Title: GSTU6_15 (Putative glutathione S-transferase GSTU6) in Zea mays

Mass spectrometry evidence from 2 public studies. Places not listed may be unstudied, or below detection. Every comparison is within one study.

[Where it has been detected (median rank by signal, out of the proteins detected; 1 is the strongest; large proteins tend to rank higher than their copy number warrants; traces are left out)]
  root — rank 3700 of 5200 (1 study)

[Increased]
  callus induced from immature embryo (one month) vs immature embryo, in callus induced in culture from immature zygotic embryos of maize Tuxpeño VS-535 vs immature zygotic embryos of maize Tuxpeño VS-535: quantified only in Callus from immature (n=3)
  mature embryo vs immature embryo, in mature zygotic embryos of maize Tuxpeño VS-535 vs immature zygotic embryos of maize Tuxpeño VS-535: quantified only in Mature embryo (n=3)